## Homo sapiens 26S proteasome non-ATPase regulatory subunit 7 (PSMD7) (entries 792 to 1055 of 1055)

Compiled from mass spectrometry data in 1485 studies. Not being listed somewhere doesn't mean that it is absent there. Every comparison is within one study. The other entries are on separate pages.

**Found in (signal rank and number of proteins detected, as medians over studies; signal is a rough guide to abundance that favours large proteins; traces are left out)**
sonicate fluid  rank 1400 of 2700 (1 study)
SUIT-2.028 cells  rank 1100 of 1700 (1 study)
lymph node  rank 1200 of 2000 (1 study)
HCA2 fibroblasts  rank 1200 of 2000 (1 study)
skin mast cells  rank 1500 of 2900 (1 study)
olfactory bulb  rank 1500 of 3000 (2 studies, 1200 to 1900)
intracellular in epithelial cells (Pseudomonas aeruginosa with Homo sapiens)  rank 1800 of 4200 (1 study)
mitral valve  rank 1600 of 3000 (1 study)
umbilical cord blood  rank 1300 of 2200 (1 study)
adipose tissue mast cells  rank 1600 of 3000 (1 study)
MDA-MB-231-LM2 cells  rank 2200 of 5600 (1 study)
alveolar type 2 epithelial cells  rank 1500 of 2600 (1 study)
carotid atherosclerotic plaque  rank 1600 of 3000 (2 studies, 1000 to 2200)
ileum  rank 1800 of 3500 (1 study)
meninges  rank 1600 of 2800 (2 studies, 1500 to 1600)
melanoma tumor  rank 1500 of 2700 (1 study)
white matter  rank 2100 of 5200 (2 studies, 1800 to 2500)
temporal lobe  rank 1800 of 3800 (1 study)
breast tumor  rank 2000 of 4100 (7 studies, 1300 to 2400)
tumor  rank 2400 of 6200 (1 study)
cerebellum  rank 1900 of 3700 (5 studies, 1400 to 2200)
pancreatic neuroendocrine neoplasm  rank 2600 of 7000 (1 study)
SK-BR-3 cells  rank 2300 of 5600 (3 studies, 990 to 3100)
honeycomb cyst airway  rank 1900 of 3500 (1 study)
substantia nigra  rank 2200 of 5000 (2 studies, 1600 to 2800)
prostate  rank 1600 of 2500 (3 studies, 1500 to 1600)
left atrial appendage  rank 1500 of 2200 (1 study)
jejunal mucosa  rank 2600 of 6400 (1 study)
fibroblasts (Homo sapiens with Murine respirovirus)  rank 2800 of 7300 (1 study)
jejunal enterocytes  rank 2600 of 6200 (1 study)
lung microvascular endothelial cells  rank 2200 of 4600 (1 study)
spleen  rank 1900 of 3200 (1 study)
urine  rank 1600 of 2300 (1 study)
occipital cortex  rank 2100 of 3800 (1 study)
parietal cortex  rank 2100 of 3700 (1 study)
epithelium overlying fibroblastic foci  rank 1700 of 2500 (1 study)
D283 Med cells  rank 3400 of 9600 (1 study)
sputum  rank 1800 of 2600 (1 study)
cartilage chondrocytes  rank 2000 of 3100 (1 study)
frontal lobe  rank 1900 of 2900 (1 study)
PEO1 cells  rank 2800 of 6300 (1 study)
B cells  rank 2400 of 4400 (2 studies, 1100 to 3700)
mature monocyte-derived dendritic cells (Homo sapiens with human herpesvirus 1)  rank 2200 of 3800 (1 study)
low-grade serous ovarian cancer cells  rank 2200 of 3400 (1 study)
monocyte-derived mature dendritic cells (Homo sapiens with Human alphaherpesvirus 1)  rank 2400 of 3900 (1 study)
kidney tubulointerstitium  rank 3300 of 6800 (1 study)
synovial membrane  rank 3500 of 7000 (1 study)
proximal tubular epithelial cells  rank 3700 of 6400 (1 study)
K029A cells  rank 4400 of 6600 (1 study)

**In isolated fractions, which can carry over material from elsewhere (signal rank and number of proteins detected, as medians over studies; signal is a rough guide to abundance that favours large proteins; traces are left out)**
LNCaP cells, extracellular vesicles  rank 200 of 3800 (1 study)
MT-2 cells, culture medium (Homo sapiens with human T-lymphotropic virus 1)  rank 110 of 830 (1 study)
Expi293F cells, extracellular vesicles  rank 240 of 2900 (1 study)
SH-SY5Y cells, extracellular neuromelanin-like granules  rank 200 of 1900 (1 study)
MDA-MB-231 cells, sheddome supernatant  rank 210 of 2100 (1 study)
MIA PaCa-2 cells, membranes  rank 230 of 2300 (1 study)
KE-37 cells, centrosomes  rank 260 of 3000 (1 study)
HEK293F cells, cytosol  rank 300 of 2900 (1 study)
breast fibroblasts, extracellular vesicles  rank 200 of 1100 (1 study)
fetal cortex cerebroids, soluble ECM fraction  rank 310 of 2800 (1 study)
IMR-90 cells, soluble fraction  rank 500 of 7100 (1 study)
Jurkat cells, extracellular vesicles  rank 390 of 4100 (2 studies, 360 to 430)
HEK293F cells, cytoplasm  rank 480 of 5700 (1 study)
HIPEC cells, extracellular vesicles (Homo sapiens with Human betaherpesvirus 5)  rank 310 of 2300 (1 study)
engineered vascular tissue, soluble extract  rank 600 of 8100 (1 study)
P493-6 cells, membranes  rank 370 of 2700 (1 study)
HEK293T cells, extracellular vesicles  rank 330 of 2100 (2 studies, 320 to 340)
primary NK cells, extracellular vesicles  rank 300 of 1700 (1 study)
MDA-MB-231 cells, membranes  rank 500 of 4300 (1 study)
virions (Human betaherpesvirus 5 with Homo sapiens)  rank 400 of 2800 (1 study)
iPSC-derived cortical neurons, insoluble fraction  rank 430 of 3200 (1 study)
HEK293 cells, cytosol  rank 450 of 3500 (1 study)
C-33 A cells, cytoplasm  rank 370 of 2300 (1 study)
red blood cells, membranes  rank 260 of 1100 (1 study)
endothelial cells, extracellular vesicles  rank 260 of 1100 (1 study)
IMR-90 cells, insoluble fraction  rank 690 of 7300 (1 study)
vascular smooth muscle cells, extracellular vesicles  rank 510 of 3900 (1 study)
MDA-MB-231 cells, nucleus  rank 560 of 4600 (1 study)
HEK293T cells, microsomes  rank 670 of 6400 (1 study)
HIPEC cells, extracellular vesicles  rank 400 of 2200 (1 study)
MDA-MB-231 cells, cytosol  rank 540 of 4200 (1 study)
MIHA cells, extracellular vesicles  rank 360 of 1800 (1 study)
engineered vascular tissue, ECM-enriched extract (guanidine)  rank 760 of 7800 (1 study)
HEK293T cells, FUS droplets  rank 430 of 2400 (1 study)
fetal cortex cerebroids, cellular CHAPS-soluble fraction  rank 480 of 2700 (1 study)
DiFi cells, extracellular nanoparticles  rank 330 of 1300 (1 study)
HCT116 cells, cytoplasm  rank 510 of 3000 (2 studies, 360 to 650)
foreskin fibroblasts, nucleus  rank 620 of 4500 (1 study)
NGP cells, plasma membrane  rank 700 of 5500 (1 study)
fetal cortex cerebroids, insoluble extracellular matrix fraction  rank 470 of 2500 (1 study)
HL-60 cells, SMA-resistant membranes  rank 350 of 1400 (1 study)
HEK293 cells, soluble fraction  rank 620 of 4300 (1 study)
BLaER1 cells, chromatin  rank 660 of 4800 (1 study)
brain microvascular endothelial cells, extracellular vesicles  rank 450 of 2200 (2 studies, 380 to 530)
SW480 cells, extracellular vesicles  rank 430 of 2000 (1 study)
K562 cells, NP-40-soluble fraction  rank 740 of 5400 (1 study)
retina, RIPA buffer extract  rank 690 of 4600 (1 study)
Caco-2 cells, culture medium  rank 460 of 2000 (1 study)
apoptotic bodies, extracellular vesicles  rank 490 of 2200 (1 study)
kidney organoids, cellular fraction  rank 660 of 4100 (1 study)
virions (Zaire ebolavirus with Homo sapiens)  rank 600 of 3300 (1 study)
kidney organoids, extracellular matrix  rank 640 of 3500 (1 study)
fibroblasts, cytosol  rank 860 of 6100 (1 study)
breast adipose tissue, extracellular vesicles  rank 530 of 2300 (1 study)
MDS-L cells, nucleus  rank 550 of 2400 (1 study)
fibroblasts, cytosol (Homo sapiens with Murine respirovirus)  rank 880 of 5900 (1 study)
PC-3 cells, extracellular vesicles  rank 680 of 3600 (1 study)
AC16 cells, extracellular vesicles  rank 510 of 2000 (1 study)
HCT116 cells, nucleus  rank 690 of 3500 (3 studies, 470 to 890)
ASC52telo cells, extracellular vesicles  rank 710 of 3700 (1 study)
hippocampus, lysis buffer extract  rank 770 of 4300 (1 study)
A549 cells, late endosomes (Homo sapiens with Influenza A virus)  rank 1000 of 7200 (1 study)
NCI-H358 cells in decellularized lung scaffold, extracellular matrix extract (Homo sapiens with Rattus norvegicus)  rank 650 of 3000 (1 study)
iPSC-derived cardiac fibroblast matrix, decellularized extracellular matrix  rank 920 of 5700 (1 study)
BEAS-2B cells, cytoplasm  rank 760 of 3800 (1 study)
foreskin fibroblasts, cytoplasm  rank 960 of 5900 (1 study)
iPSC-derived astrocytes, extracellular vesicles (Homo sapiens with JC polyomavirus)  rank 760 of 3600 (1 study)
pancreatic ductal adenocarcinoma cells, secretome  rank 700 of 3100 (1 study)
AMO-1 cells, cell surface  rank 670 of 2800 (2 studies, 610 to 720)
neuroblastoma xenograft, plasma membrane  rank 820 of 4300 (1 study)
angular gyrus, Sarkosyl-soluble fraction  rank 810 of 4000 (1 study)
spinal cord, synaptoneurosomes  rank 950 of 5500 (1 study)
SU-DHL-5 cells, chromatin  rank 750 of 3400 (1 study)
MDA-MB-231 cells, extracellular vesicles  rank 580 of 1900 (1 study)
A549 cells, early endosomes (Homo sapiens with Influenza A virus)  rank 1100 of 7400 (1 study)
MCF-7 cells, extracellular vesicles  rank 610 of 2100 (3 studies, 540 to 680)
MIA PaCa-2 cells, culture medium  rank 680 of 2600 (2 studies, 640 to 720)
HUVEC, culture medium  rank 750 of 3100 (1 study)
COLO 205 cells, extracellular vesicles  rank 620 of 2100 (1 study)
KG-1a cells, SMA-resistant membranes  rank 700 of 2700 (1 study)
16HBE14o- cells, microvesicles  rank 850 of 3800 (1 study)
retina, lysis buffer extract  rank 920 of 4400 (1 study)
naive pluripotent stem cells, chromatin  rank 1000 of 5600 (1 study)
liver, microsomes  rank 870 of 3800 (1 study)
NB-EBC1 cells, plasma membrane  rank 1000 of 5000 (1 study)
HEK293F cells, nucleus  rank 1100 of 5100 (1 study)
Huh7 cells, cytoplasm  rank 1100 of 5700 (1 study)
U2OS cells, nucleus  rank 840 of 3100 (1 study)
PANC-1 cells, culture medium  rank 810 of 2800 (1 study)
U2OS cells, mitochondria-enriched membranes  rank 960 of 3900 (1 study)
iPSC-derived astrocytes, extracellular vesicles  rank 940 of 3600 (1 study)
umbilical vein endothelial cells, mitochondria  rank 850 of 2900 (1 study)
SK-N-AS cells, plasma membrane  rank 1100 of 4400 (1 study)
LS1034 cells, culture medium  rank 1200 of 5700 (1 study)
iPSC-derived motor neurons, synaptosomes  rank 940 of 3300 (1 study)
SHEP21N cells, membranes  rank 950 of 3200 (1 study)
HCT116 cells, membranes  rank 1000 of 3800 (1 study)
metastatic melanoma tissue, extracellular vesicles  rank 1300 of 6000 (1 study)
SW480 cells, culture medium  rank 1200 of 5100 (1 study)
pancreatic cancer cell lines, culture medium  rank 1200 of 4100 (1 study)
SH-SY5Y cells, plasma membrane  rank 1200 of 4600 (1 study)
nasal epithelial cells, mucus  rank 1200 of 4000 (1 study)
16HBE14o- cells, microvesicles (Homo sapiens with Mycobacteroides abscessus)  rank 1300 of 4500 (1 study)
HBEC34-KT cells, culture medium  rank 1500 of 5000 (1 study)
cerebral cortex, microvessels  rank 1700 of 6100 (1 study)

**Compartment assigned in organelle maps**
proteasome  U2OS cells, HEK293 cells, iPSC-CMs, CFBE41o- cells, A549 cells
cytosol  NCI-H1568 cells, NCI-H1975 cells, NCI-H2009 cells, NCI-H727 cells, THP-1 cells

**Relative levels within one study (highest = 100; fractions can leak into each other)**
HBMEC/ciB cells plasma membrane 100, HBMEC/ciB cells crude membranes 97, hCMEC/D3 cells crude membranes 49, hCMEC/D3 cells plasma membrane 40
SK-MEL-1 cells 100, A375 cells 88, G-361 cells 79, SH-4 cells 66, down to SK-MEL-3 cells 48
fractions of trophectoderm stem cells: whole 100, extracellular vesicles 44, nanovesicles 12
pelvis 100, vertebra 70, skull 45
K562 cells 100, A431 cells 80, LPS141 cells 59, SK-MEL-147 cells 57, down to MCF7 cells 47
Panc 10.05 cells 100, SW1990 cells 95, MIA PaCa-2 cells 90, HPAC cells 78, down to AsPC-1 cells 35
fractions of neural stem cells: cytosol 100, whole 94, nucleus 22
fractions of HEK293T cells: microsomes 100, whole 57, REEP5-positive ER membrane vesicles 57
fractions of MDA-MB-231 cells: small extracellular vesicles 100, blebbisomes 60, large extracellular vesicles 43, motile vesicles 40

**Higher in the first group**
PeS-9 (4 µM, 48 h) vs DMSO vehicle — human 22Rv1 prostate cancer cells — 1.9x (n=3)
gemcitabine (20 nM, 24 h) vs untreated — human A375 melanoma cells — 1.5x (n=3)
EBV infection (4 days) vs uninfected — primary B cells isolated from human peripheral blood and cultured — 1.3x (n=3)
EBV infection (14 days) vs uninfected — primary B cells isolated from human peripheral blood and cultured — 1.3x (n=3)
EBV infection (28 days) vs uninfected — primary B cells isolated from human peripheral blood and cultured — 1.4x (n=3)
SARS-CoV-2 infection (24 h) vs mock — human Calu-3 cells — 1.3x (n=3)
colorectal adenocarcinoma vs matched benign colonic mucosa — colorectal adenocarcinoma tissue of colorectal cancer patients vs colonic mucosa of colorectal cancer patients — 1.6x (n=15)
heat shock vs control — crude chromatin fraction of human HEK293 cells — 5.4x (n=3)
heat shock followed by recovery vs control — crude chromatin fraction of human HEK293 cells — 4.3x (n=3)
MG132 vs untreated, in wild type — mitochondria isolated from human HEK293 cells — 1.5x (n=3)
cysteine-free medium vs complete medium (24 h) — human HEK293T cells — 1.5x (n=4)
MG132 vs DMSO in cysteine-free medium — human HEK293T cells — 2.8x (n=4)
day 14 of neuronal induction vs undifferentiated iPSCs — human iPSC-derived cells carrying doxycycline-inducible NGN2, cultured feeder-free — 1.5x (n=3)
day 1 vs day 0 of doxycycline-induced NGN3 differentiation — human NGN3-inducible iPSC-derived neurons (NGN3m line) differentiated in culture — 1.6x (n=3)
chronic BRAF-inhibitor resistant vs parental, both DMSO-treated — human K029A melanoma cells — 1.3x (n=3)
hepatocellular carcinoma vs intrahepatic cholangiocarcinoma on normal liver — fresh-frozen tumour tissue from patients with liver or bile duct cancers — 2.6x (n=6)
fibrotic honeycomb airways vs non-fibrotic control airways — airway cells laser-microdissected from human lung tissue sections — quantified only in Honeycomb (n=6)
palbociclib (7 days) vs DMSO — serum-free culture medium of human MDA-MB-231 breast cancer cells — 1.3x (n=3)
leiomyosarcoma vs undifferentiated pleomorphic sarcoma — formalin-fixed paraffin-embedded soft tissue sarcoma tumours from patients — 1.6x (n=10)
Sertoli cell only syndrome vs obstructive azoospermia with normal spermatogenesis — formalin-fixed paraffin-embedded testis biopsies from men with azoospermia — 2.2x (n=9)
stage T1 grade 2-3 vs stage Ta grade 1 tumours — urothelial bladder cancer tissue from patients — 5.6x (n=6)
stage T2-T3 grade 3 vs stage Ta grade 1 tumours — urothelial bladder cancer tissue from patients — 6.6x (n=6)

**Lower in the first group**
adipogenic differentiation (14 days) vs undifferentiated — human bone marrow-derived mesenchymal stromal cells expanded in culture — 1.7x (n=5)
day 25 vs day 0 of differentiation — human cerebral organoids derived from stem cells — 1.3x (n=4)
narciclasine (24 h) vs DMSO — human HMC3 microglial cells — 1.6x (n=3)
day 11 of differentiation vs day 0 iPSCs — human Ff-I01 iPSCs differentiated into hepatocyte-like cells in 2D culture — 1.5x (n=3)
day 13 of differentiation vs day 0 iPSCs — human Ff-I01 iPSCs differentiated into hepatocyte-like cells in 2D culture — 1.7x (n=3)
day 17 of differentiation vs day 0 iPSCs — human Ff-I01 iPSCs differentiated into hepatocyte-like cells in 2D culture — 1.8x (n=2)
M2 macrophages vs monocytes — monocyte-derived myeloid cells from healthy human blood donors vs monocytes from healthy human blood donors — 1.8x (n=3)
formalin-fixed paraffin-embedded vs fresh frozen preservation — WHO grade I meningioma tumour tissue from patients — 2.1x (n=8)
500 nM brequinar (7 days) vs DMSO — human PaTu-8902 pancreatic cancer cells — 1.3x (n=3)
TNF plus cycloheximide (24 h) vs before treatment — culture supernatant of human THP-1 cells — 1.8x (n=4)

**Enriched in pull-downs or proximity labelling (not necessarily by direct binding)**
FLAG-RSK3 pull-down vs empty FLAG vector pull-down — anti-FLAG pull-downs from human 293GP cells — 8.8x (n=3)
HA-SARS-CoV ORF3b pull-down vs control pull-down — anti-HA pull-downs from human A549 cells expressing HA-tagged viral proteins — 2.4x (n=4)
IL-23alpha co-IP vs empty vector, both UV-irradiated — co-immunoprecipitates from transfected human cells — 2.1x (n=3)
Sid bait pull-down vs resin without bait, monensin-treated cells — Sid-bait resin pull-downs from human cultured cells — 5.6x (n=3)
TXNDC15-GFP pull-down vs control IP — GFP pull-downs from human cultured epithelial cells — 26x (n=2)
anti-Protrudin immunoprecipitation vs no-antibody control — immunoprecipitates from DSP-crosslinked human HCT116 cells — quantified only in Protrudin IP (n=3)
HUWE1 pull-down vs IgG control, parental cells — immunoprecipitates from parental human HCT116 cells — quantified only in Parental HUWE1 IP (n=3)
PSMB4-tagged pull-down vs untagged wild-type control, not crosslinked — streptavidin pull-downs from human HCT116 cells — quantified only in PSMB4 tag (n=3)
RPN11-tag pull-down vs untagged wild-type control, both crosslinked — streptavidin pull-downs from human HCT116 cells — 180x (n=2)
RPN11-biotin pull-down vs untagged wild-type control, not crosslinked — streptavidin pull-downs from human HCT116 cells — 210x (n=2)
RPN1-biotin pull-down vs untagged wild-type control, not cross-linked — streptavidin pull-downs from human HCT116 cells — 1800x (n=2)
biotin-tagged PSMB4 pull-down vs untagged wild-type control, both crosslinked — streptavidin pull-downs from in situ SDA-photo-crosslinked human HCT116 cells — 29x (n=3)
ubiquitin bait vs empty beads — affinity enrichments from human HEK293 cell extracts — 40x (n=3)
non-hydrolyzable pS65-ubiquitin bait vs empty beads — affinity enrichments from human HEK293 cell extracts — 16x (n=3)
PSMA4-miniTurbo pull-down vs miniTurbo-only control pull-down, both untreated — streptavidin pull-downs of biotinylated proteins from human HEK293 (Flp-In T-REx) cells expressing PSMA4-miniTurbo vs streptavidin pull-downs of biotinylated proteins from human HEK293 (Flp-In T-REx) cells expressing miniTurbo alone — 10x (n=4)
APEX2-ULK1 vs APEX2 alone, both with FIP200 siRNA — APEX2 proximity-labelling streptavidin pull-downs from human HEK293 Flp-In T-REx cells — 2.5x (n=3)
RAB5C-SAMM50 split-TurboID vs SAMM50 C-terminal half alone, both with Twinkle K319E expression — streptavidin pull-downs of biotinylated proteins from human HEK293 cells expressing split-TurboID constructs — quantified only in RAB5C-SAMM50 split (n=4)
anti-CCT3 IP vs mock IgG IP, cytoplasmic fraction — pull-downs from the cytoplasmic fraction of DSP-crosslinked human HEK293-F cells — quantified only in cytoplasm CCT3 (n=4)
mature ISG15 bait vs eDHFR bait, both with interferon-α for 24 h — anti-FLAG Virotrap particle pull-downs from human HEK293T cells — 3.3x (n=4)
non-conjugatable ISG15 bait vs eDHFR bait, both with interferon-α for 24 h — anti-FLAG Virotrap particle pull-downs from human HEK293T cells — 3.3x (n=4)
ISG15 precursor bait vs eDHFR bait, both with interferon-α for 24 h — anti-FLAG Virotrap particle pull-downs from human HEK293T cells — 2.7x (n=4)
ubiquitin pull-down vs empty beads — Strep-Tactin pull-downs from human HEK293T cell lysate — 11x (n=3)
Strep-tagged ubiquitin pull-down vs empty beads — Strep-Tactin pull-downs from human HEK293T whole cell extract — 38x (n=3)
PSMA4-BirA* pull-down vs BirA* alone — streptavidin pull-downs from human HEK293T (Flp-In T-REx 293) cells with tetracycline-induced expression of the biotin ligase BirA*, grown with biotin — 11x (n=4)
PSMC2-BirA* pull-down vs BirA* alone — streptavidin pull-downs from human HEK293T (Flp-In T-REx 293) cells with tetracycline-induced expression of the biotin ligase BirA*, grown with biotin — 3.9x (n=4)
ZFAND1 full-length pull-down vs eDHFR control — Virotrap particle anti-FLAG pull-downs from human HEK293T cells — 3.4x (n=3)
ZFAND1 N-terminal proteoform pull-down vs eDHFR control — Virotrap particle anti-FLAG pull-downs from human HEK293T cells — 2.5x (n=3)
E6AP-Ub conjugate pull-down vs empty beads — Strep-Tactin XT pull-downs from human HEK293T cell lysate — quantified only in E6AP-Ub bait (n=3)
E6AP-Ub conjugate pull-down vs ubiquitin bait pull-down — Strep-Tactin XT pull-downs from human HEK293T cell lysate — 12x (n=3)
SunTag-tagged PFN1 C71G vs untagged PFN1 C71G — streptavidin pull-downs from methanol-fixed human HEK293T cells expressing profilin 1 variants, labelled in trans with antibody-APEX2 — 2.7x (n=3)
SunTag-tagged PFN1 M114T vs untagged PFN1 M114T — streptavidin pull-downs from methanol-fixed human HEK293T cells expressing profilin 1 variants, labelled in trans with antibody-APEX2 — 2.4x (n=3)
BBS6-GFP pull-down vs GFP alone — anti-GFP pull-downs from human HEK293T cells transfected with GFP constructs — 3.9x (n=4)
HBc-HA pull-down vs empty vector control pull-down — anti-HA pull-downs from human HepG2-NTCP cells transfected with empty vector or HA-tagged hepatitis B virus core protein — 20x (n=3)
EV RNA-tagged pull-down vs control, 5 h co-incubation — RNA-binding protein pull-downs from human Jurkat T cells co-incubated with EVs from RBE cells — quantified only in EV RNA 5 h (n=3)
ubiquitin bait vs empty beads — affinity enrichments from human SH-SY5Y cell extracts — 23x (n=3)
non-hydrolyzable pS65-ubiquitin bait vs empty beads — affinity enrichments from human SH-SY5Y cell extracts — 3x (n=3)
NS2A BioID vs negative control — BioID proximity-labelled proteins from human T-REx HEK293 cells — 9.5x (n=3)
NS4A BioID vs negative control — BioID proximity-labelled proteins from human T-REx HEK293 cells — 4.2x (n=4)
NS4B BioID vs negative control — BioID proximity-labelled proteins from human T-REx HEK293 cells — 6.9x (n=4)
YFP-PML pull-down vs wild-type control pull-down, both untreated — anti-GFP nanobody pull-downs from nuclear extracts of human U2OS cells — quantified only in YFP-PML untreated (n=4)
YFP-PML pull-down vs wild-type control pull-down, both treated with 1 uM arsenic for 2 h — anti-GFP nanobody pull-downs from nuclear extracts of human U2OS cells — 3.4x (n=4)
GFP-TPX2 pull-down vs GFP alone — anti-GFP pull-downs from human U2OS cells — quantified only in GFP-TPX2 (n=3)

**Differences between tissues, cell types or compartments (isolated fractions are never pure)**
anion exchange late peak vs protein extract — guanidine-HCl extracts of thoracic aortic aneurysm tissue from patients — 12x lower (n=4)
P1 subpopulation vs unfractionated bulk sEVs — Homo sapiens cardiac progenitor cells extracellular vesicles — 2x lower (n=4)
P1 vs P2 subpopulation — small extracellular vesicles from human cardiac progenitor cell cultures, SEC-separated — 2.3x lower (n=4)
nucleus vs cytosol, resting cells — Homo sapiens CD4+ T cells — 2.2x lower (n=3)
membrane/organelle fraction vs cytosol, resting cells — Homo sapiens CD4+ T cells — 1.5x lower (n=3)
nucleus vs cytoplasm in mock-infected cells — Homo sapiens cultured cells — 9.6x lower (n=4)
supermeres vs extracellular vesicle pellet, 2D culture — conditioned medium of human DiFi colorectal cancer cells — 9.2x lower (n=3)
supermeres vs extracellular vesicle pellet, 3D culture — conditioned medium of human DiFi colorectal cancer cells — 9.1x lower (n=3)
epithelium overlying fibroblastic foci vs IPF alveoli — laser-capture microdissected formalin-fixed lung tissue from humans — 2.2x lower (n=11)
fibroblastic foci vs IPF alveoli — laser-capture microdissected formalin-fixed lung tissue from humans — 3x lower (n=12)
nuclear vs cytoplasmic fraction, mock-infected — Homo sapiens foreskin fibroblasts — 2x higher (n=3)
HBMEC/ciB vs hCMEC/D3 plasma membrane — Homo sapiens plasma membrane — 2.5x higher (n=3)
nuclear fraction vs cytoplasmic fraction — Homo sapiens HEK293F cells — 2.2x lower (n=4)
microsomes vs cell lysate — human HEK293T cells expressing cleavable epitope-tagged REEP5 — 1.7x higher (n=3)
microsomes vs cell lysate — human HEK293T cells expressing cleavable epitope-tagged SEC61b — 1.5x higher (n=3)
MoVes vs small EVs — extracellular vesicles from human MDA-MB-231 breast cancer cells — 2.4x lower (n=3)
nucleus vs whole cell input — human neural stem cells — 3.7x lower (n=4)
nucleus vs cytosol — human neural stem cells — 4.3x lower (n=4)
hSYN1::dTomato+ neurons vs SOX2::EGFP+ progenitors at day 40 — Homo sapiens — 1.4x higher (n=3)
fast-twitch vs slow-twitch fibers, before training — Homo sapiens skeletal muscle fibers — 1.6x higher (n=5)
skull vs pelvis — Homo sapiens — 2x lower (n=15)
small membrane-bound remnants vs cell lysate — human SW480 colorectal cancer cells — 2x higher (n=3)
small extracellular vesicles vs cell lysate — human SW620 colorectal cancer cells — 1.7x lower (n=3)
extruded nanovesicles vs whole cell lysate — Homo sapiens trophectoderm stem cells — 9.8x lower (n=5)
extracellular vesicles vs whole cell lysate — Homo sapiens trophectoderm stem cells — 2.1x lower (n=6)